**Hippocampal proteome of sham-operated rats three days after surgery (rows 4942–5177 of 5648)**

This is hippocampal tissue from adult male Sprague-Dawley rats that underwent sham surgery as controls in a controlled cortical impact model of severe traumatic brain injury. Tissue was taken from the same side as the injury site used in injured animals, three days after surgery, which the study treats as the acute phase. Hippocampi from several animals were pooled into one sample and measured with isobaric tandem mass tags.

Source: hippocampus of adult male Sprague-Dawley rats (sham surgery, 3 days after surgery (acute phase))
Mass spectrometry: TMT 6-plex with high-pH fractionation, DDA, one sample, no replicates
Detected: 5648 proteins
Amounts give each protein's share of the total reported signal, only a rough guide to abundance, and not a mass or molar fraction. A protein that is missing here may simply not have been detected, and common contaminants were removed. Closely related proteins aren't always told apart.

| gene name | protein | amount (ppm) |
| --- | --- | --- |
| Uprt |  | 12 |
| Hrg | Histidine-rich glycoprotein | 12 |
| Phactr2 | Phosphatase and actin regulator 2 | 12 |
| Cstpp1 | Centriolar satellite-associated tubulin polyglutamylase complex regulator 1 | 12 |
| Adcy8 | Adenylate cyclase type 8 | 12 |
| Dennd5b | DENN domain containing 5B | 12 |
| Helz2 | 3'-5' exoribonuclease HELZ2 | 12 |
| Cep97 | Centrosomal protein of 97 kDa | 12 |
| Lmf2 | Lipase maturation factor 2 | 12 |
| Casp9 | Caspase | 12 |
| Xpo6 | Exportin-6 | 12 |
| Ift70b/Ift70a2 | Intraflagellar transport protein 70B | 12 |
| Apip | Methylthioribulose-1-phosphate dehydratase | 12 |
| Zeb2 | Zinc finger E-box-binding homeobox 2 | 12 |
| Ppcdc | Phosphopantothenoylcysteine decarboxylase | 11 |
| Hnrnph2 | Heterogeneous nuclear ribonucleoprotein H2 | 11 |
| Gnpda2 | Glucosamine-6-phosphate isomerase | 11 |
| Th | Tyrosine 3-monooxygenase | 11 |
| Gorab | RAB6-interacting golgin | 11 |
| Slc25a44 | Solute carrier family 25, member 44 | 11 |
| Gal3st3 | Galactose-3-O-sulfotransferase 3 | 11 |
| Grik3 | Glutamate receptor ionotropic, kainate 3 | 11 |
| Pnma2 | PNMA family member 2 | 11 |
| Rnf126 | E3 ubiquitin-protein ligase RNF126 | 11 |
| Abcc5 | ATP-binding cassette sub-family C member 5 | 11 |
| Rpa1 | Replication protein A subunit | 11 |
| Rab29 | Ras-related protein Rab-7L1 | 11 |
| Ubxn7 | UBX domain-containing protein 7 | 11 |
| Galnt1 | Polypeptide N-acetylgalactosaminyltransferase 1 | 11 |
| Cd48 | CD48 antigen | 11 |
| Sox6/Sox5 | Transcription factor SOX-6 | 11 |
| Itpr2 | Inositol 1,4,5-trisphosphate-gated calcium channel ITPR2 | 11 |
| Dapk3 | Death-associated protein kinase 3 | 11 |
| Gabrb1 | Gamma-aminobutyric acid receptor subunit beta-1 | 11 |
| Ttc39c | Tetratricopeptide repeat protein 39C | 11 |
| Mterf2 | Transcription termination factor 2, mitochondrial | 11 |
| Kif1b | Kinesin-like protein KIF1B | 11 |
| Use1 | Vesicle transport protein USE1 | 11 |
| Clcn4 | H(+)/Cl(-) exchange transporter 4 | 11 |
| Cox18 | Cytochrome c oxidase assembly factor COX18 | 11 |
| Q5RJT0 | Ashwin | 11 |
| Terf2ip | Telomeric repeat-binding factor 2-interacting protein 1 | 11 |
| Kcnq3 | Potassium voltage-gated channel subfamily KQT member 3 | 11 |
| Zfyve28 | Lateral signaling target protein 2 homolog | 11 |
| Shisa4 | Proline rich membrane protein | 11 |
| Rrp12 | Ribosomal RNA processing 12 | 11 |
| Mdga1 | MAM domain-containing glycosylphosphatidylinositol anchor protein 1 | 11 |
| Gtf3c1 | General transcription factor 3C polypeptide 1 | 11 |
| Snx14 | Sorting nexin-14 | 11 |
| Golim4 | Golgi integral membrane protein 4 | 11 |
| Zfpl1 | Zinc finger protein-like 1 | 11 |
| Keap1 | Kelch-like ECH-associated protein 1 | 11 |
| Nagk | N-acetyl-D-glucosamine kinase | 11 |
| Mrm3 | Mitochondrial rRNA methyltransferase 3 | 11 |
| Mrpl19 | Large ribosomal subunit protein bL19m | 11 |
| Ubac1 | Ubiquitin-associated domain-containing protein 1 | 11 |
| Zfp598 | RING-type E3 ubiquitin transferase | 11 |
| Plin3 | Perilipin | 11 |
| Snx19 | Sorting nexin 19 | 11 |
| Chdh | Choline dehydrogenase, mitochondrial | 11 |
| Cd44 | CD44 antigen | 11 |
| B4gat1 | Beta-1,4-glucuronyltransferase 1 | 11 |
| Afap1 | Actin filament-associated protein 1 | 11 |
| Gmfg | Glia maturation factor gamma | 11 |
| Zbtb20 | Zinc finger and BTB domain containing 20 | 11 |
| Nr3c1 | Glucocorticoid receptor | 11 |
| Rrs1 | Ribosome biogenesis regulatory protein homolog | 11 |
| Cdk11b | Cyclin-dependent kinase 11B | 11 |
| Dap | Death-associated protein 1 | 11 |
| Gfra2 | GDNF family receptor alpha-2 | 11 |
| Fam8a1 | Family with sequence similarity 8, member A1 | 11 |
| Nsg1 | Neuronal vesicle trafficking-associated protein 1 | 11 |
| Xpnpep3 | Xaa-Pro aminopeptidase 3 | 11 |
| Cd68 | Macrosialin | 11 |
| Tinagl1 | Tubulointerstitial nephritis antigen-like | 11 |
| Fam81a | Protein FAM81A | 11 |
| Man1b1 | Endoplasmic reticulum mannosyl-oligosaccharide 1,2-alpha-mannosidase | 11 |
| Gne | Bifunctional UDP-N-acetylglucosamine 2-epimerase/N-acetylmannosamine kinase | 11 |
| Rpp30 | Ribonuclease P/MRP subunit p30 | 11 |
| Eif2ak4 | eIF-2-alpha kinase GCN2 | 11 |
| Gstt2 | Glutathione S-transferase theta-2 | 11 |
| Luc7l3 | Luc7-like protein | 11 |
| Ttpal | Alpha tocopherol transfer protein like | 11 |
| Ago3 | Protein argonaute | 10 |
| Igf1r | Insulin-like growth factor 1 receptor | 10 |
| Aldh3b1 | Aldehyde dehydrogenase family 3 member B1 | 10 |
| Pcdhgb7 | Protocadherin gamma subfamily B, 7 | 10 |
| Erbin | Erbb2 interacting protein | 10 |
| Pcsk1 | Neuroendocrine convertase 1 | 10 |
| Vps26c | Vacuolar protein sorting-associated protein 26C | 10 |
| Ppp2r2c | Serine/threonine-protein phosphatase 2A 55 kDa regulatory subunit B gamma isoform | 10 |
| Galc | Galactocerebrosidase | 10 |
| Stk32c | Serine/threonine-protein kinase 32C | 10 |
| Atp8b3 | Phospholipid-transporting ATPase | 10 |
| C1h19orf12 | Similar to human chromosome 19 open reading frame 12 | 10 |
| Peli1 |  | 10 |
| Ppp1r16b | Protein phosphatase 1 regulatory inhibitor subunit 16B | 10 |
| Amot | Angiomotin | 10 |
| Lsm3 | U6 snRNA-associated Sm-like protein LSm3 | 10 |
| Dnajc2 | DnaJ homolog subfamily C member 2 | 10 |
| Kti12 | Protein KTI12 homolog | 10 |
| Nudt16l1 | Tudor-interacting repair regulator protein | 10 |
| Unc80 | Unc-80 homolog, NALCN channel complex subunit | 10 |
| Apoc2 | Apolipoprotein C-II | 10 |
| Inpp5d | Phosphatidylinositol 3,4,5-trisphosphate 5-phosphatase 1 | 10 |
| Rps6ka3 | Ribosomal protein S6 kinase | 10 |
| Myo9a | Unconventional myosin-IXa | 10 |
| Bod1 | Biorientation of chromosomes in cell division protein 1 | 10 |
| Ttc33 |  | 10 |
| Dhx36 | ATP-dependent DNA/RNA helicase DHX36 | 10 |
| Fam107b | Protein FAM107B | 10 |
| Ift172 | Intraflagellar transport protein 172 homolog | 10 |
| Wtap | Pre-mRNA-splicing regulator WTAP | 10 |
| Itih1 | Inter-alpha-trypsin inhibitor heavy chain H1 | 10 |
| Scaf8 | SR-related and CTD-associated factor 8 | 10 |
| M0RBV9 |  | 10 |
| Dtx3l | E3 ubiquitin-protein ligase | 10 |
| Smad4 | Mothers against decapentaplegic homolog 4 | 10 |
| Nup43 | Nucleoporin 43 | 10 |
| Grip2 | Glutamate receptor-interacting protein 2 | 10 |
| N4bp3 | Nedd4 binding protein 3 | 10 |
| Cmip | C-Maf-inducing protein | 9.9 |
| Tubg1 | Tubulin gamma-1 chain | 9.9 |
| Edc3 | Enhancer of mRNA-decapping protein 3 | 9.9 |
| A0A0G2JTH1 |  | 9.9 |
| Ptpn12 | Protein-tyrosine-phosphatase | 9.9 |
| Cnnm1 | Metal transporter | 9.9 |
| Wdr43 | WD repeat-containing protein 43 | 9.9 |
| Plin4 | Perilipin 4 | 9.8 |
| Usp6nl | USP6 N-terminal-like protein | 9.8 |
| Pir | Pirin | 9.8 |
| Exosc4 | Exosome complex component RRP41 | 9.8 |
| Polr3b | DNA-directed RNA polymerase | 9.8 |
| Cd38 | ADP-ribosyl cyclase/cyclic ADP-ribose hydrolase 1 | 9.8 |
| Hk2 | Hexokinase-2 | 9.8 |
| Zpr1 | Zinc finger protein ZPR1 | 9.7 |
| Rtkn | Rhotekin | 9.7 |
| Lamtor5 | Ragulator complex protein LAMTOR5 | 9.7 |
| Arl1 | ADP-ribosylation factor-like protein 1 | 9.7 |
| Ltn1 | E3 ubiquitin-protein ligase listerin | 9.7 |
| Cwc15 | Spliceosome-associated protein CWC15 homolog | 9.7 |
| Mocs3 | Adenylyltransferase and sulfurtransferase MOCS3 | 9.7 |
| Mrpl37 | Large ribosomal subunit protein mL37 | 9.6 |
| Cryab | Alpha-crystallin B chain | 9.6 |
| Lpp | Lipoma-preferred partner homolog | 9.6 |
| Tbck | TBC domain-containing protein kinase-like protein | 9.6 |
| Enpp1 | Ectonucleotide pyrophosphatase/phosphodiesterase family member 1 | 9.6 |
| Mars2 | Methionine--tRNA ligase, mitochondrial | 9.6 |
| Tfip11 | Tuftelin-interacting protein 11 | 9.6 |
| Ciao2b | Cytosolic iron-sulfur assembly component 2B | 9.6 |
| Grsf1 | G-rich sequence factor 1 | 9.6 |
| Med30 | Mediator of RNA polymerase II transcription subunit 30 | 9.5 |
| Tamalin | General receptor for phosphoinositides 1-associated scaffold protein | 9.5 |
| Ccdc28a | Coiled-coil domain containing 28A | 9.5 |
| Rgmb | Repulsive guidance molecule BMP co-receptor b | 9.5 |
| Tlcd1 | TLC domain-containing protein 1 | 9.5 |
| Arel1 | Apoptosis-resistant E3 ubiquitin protein ligase 1 | 9.5 |
| Spred3 | Sprouty-related, EVH1 domain containing 3 | 9.5 |
| Limk1 | LIM domain kinase 1 | 9.5 |
| Astn2 | Astrotactin-2 | 9.4 |
| Rnf20 | E3 ubiquitin protein ligase | 9.4 |
| R3hdm1 | R3H domain containing 1 | 9.4 |
| Rprd2 | Regulation of nuclear pre-mRNA domain containing 2 | 9.4 |
| Cemip2 | hyaluronoglucosaminidase | 9.4 |
| Eif2s3y | Eukaryotic translation initiation factor 2 subunit 3, Y-linked | 9.4 |
| Slc8a3 | Sodium/calcium exchanger 3 | 9.4 |
| Srp9 | Signal recognition particle 9 kDa protein | 9.4 |
| Zfyve19 | Abscission/NoCut checkpoint regulator | 9.3 |
| Armc9 | LisH domain-containing protein ARMC9 | 9.3 |
| Tp53bp2 | Tumor protein p53 binding protein, 2 | 9.3 |
| Klk6 | Kallikrein related-peptidase 6 | 9.3 |
| Magt1 | Dolichyl-diphosphooligosaccharide--protein glycosyltransferase subunit MAGT1 | 9.3 |
| Cryz | Quinone oxidoreductase | 9.3 |
| Ppp1r3g |  | 9.3 |
| Ints2 | Ints2 protein | 9.2 |
| Olfml1 | Olfactomedin-like protein 1 | 9.2 |
| Rnf146 | E3 ubiquitin-protein ligase RNF146 | 9.2 |
| Ccdc149 | Coiled-coil domain containing 149 | 9.2 |
| Sipa1l2 | Signal-induced proliferation-associated 1-like protein 2 | 9.2 |
| Mpzl1 | Myelin protein zero-like protein 1 | 9.2 |
| Qng1 | Queuosine 5'-phosphate N-glycosylase/hydrolase | 9.2 |
| Psmd10 | 26S proteasome non-ATPase regulatory subunit 10 | 9.2 |
| Sf3a2 | Splicing factor 3A subunit 2 | 9.2 |
| Fat3 | Protocadherin Fat 3 | 9.1 |
| Fgf1 | Fibroblast growth factor 1 | 9.1 |
| Naa20 | N-alpha-acetyltransferase 20 | 9.1 |
| Tsc22d4 | TSC22 domain family protein 4 | 9.1 |
| Vstm2b | V-set and transmembrane domain-containing protein 2B | 9.1 |
| Pnck | Calcium/calmodulin-dependent protein kinase type 1B | 9.1 |
| Gatb | Glutamyl-tRNA(Gln) amidotransferase subunit B, mitochondrial | 9.1 |
| Neu1 | Sialidase-1 | 9.1 |
| Ddx50 | RNA helicase | 9.1 |
| Ssr4 | Translocon-associated protein subunit delta | 9 |
| RGD1559909 |  | 9 |
| B4galnt1 | Beta-1,4 N-acetylgalactosaminyltransferase 1 | 9 |
| Mrpl24 | Large ribosomal subunit protein uL24m | 9 |
| Nup98 | Nuclear pore complex protein Nup98-Nup96 | 9 |
| Acox1 | Peroxisomal acyl-coenzyme A oxidase 1 | 9 |
| Smarcb1 | SWI/SNF-related matrix-associated actin-dependent regulator of chromatin subfamily B member 1 | 8.9 |
| Mrpl48 | Mitochondrial ribosomal protein L48 | 8.9 |
| Lipe | Hormone-sensitive lipase | 8.9 |
| Ptpdc1 |  | 8.9 |
| Crebbp | Histone lysine acetyltransferase CREBBP | 8.8 |
| Abhd17b | Alpha/beta hydrolase domain-containing protein 17B | 8.8 |
| Fbln2 | Fibulin-2 | 8.8 |
| Adnp | Activity-dependent neuroprotector homeobox protein | 8.8 |
| Golga1 | Golgin subfamily A member 1 | 8.7 |
| Clns1a | Methylosome subunit pICln | 8.7 |
| Rmdn1 | Regulator of microtubule dynamics protein 1 | 8.7 |
| Larp6 | La ribonucleoprotein 6, translational regulator | 8.6 |
| Elp5 | Elongator complex protein 5 | 8.6 |
| Znfx1 | NFX1-type zinc finger-containing protein 1 | 8.6 |
| Phyh | Phytanoyl-CoA dioxygenase, peroxisomal | 8.6 |
| Fadd | FAS-associated death domain protein | 8.6 |
| Ppp1r37 | Protein phosphatase 1 regulatory subunit 37 | 8.6 |
| Arhgap17 | Rho GTPase-activating protein 17 | 8.6 |
| Kcnj16 | Inward rectifier potassium channel 16 | 8.6 |
| Cpsf3 | Cleavage and polyadenylation specificity factor subunit 3 | 8.6 |
| Ilkap | Integrin-linked kinase-associated serine/threonine phosphatase 2C | 8.5 |
| Mrpl1 | Large ribosomal subunit protein uL1m | 8.5 |
| Vwa1 | von Willebrand factor A domain-containing protein 1 | 8.5 |
| Amdhd2 | N-acetylglucosamine-6-phosphate deacetylase | 8.5 |
| Cdc73 | Parafibromin | 8.5 |
| Manba | Beta-mannosidase | 8.5 |
| Cpeb2 | Cytoplasmic polyadenylation element binding protein 2 isoform a | 8.5 |
| Bloc1s1 | Biogenesis of lysosome-related organelles complex 1 subunit 1 | 8.5 |
| Setd6 | N-lysine methyltransferase SETD6 | 8.5 |
| Srrm1 | Serine/arginine repetitive matrix protein 1 | 8.5 |
| Sde2 | UBL fusion protein SDE2 | 8.5 |
| Irgm | Immunity-related GTPase family M protein | 8.5 |
| Reep6 | Receptor expression-enhancing protein 6 | 8.4 |
| Gba2 | Non-lysosomal glucosylceramidase | 8.4 |
| Chtop | Chromatin target of PRMT1 protein | 8.4 |
| Slc29a3 | Equilibrative nucleoside transporter 3 | 8.4 |
| Smad3 | Mothers against decapentaplegic homolog 3 | 8.4 |
| Ccdc8 | Coiled-coil domain-containing protein 8 | 8.4 |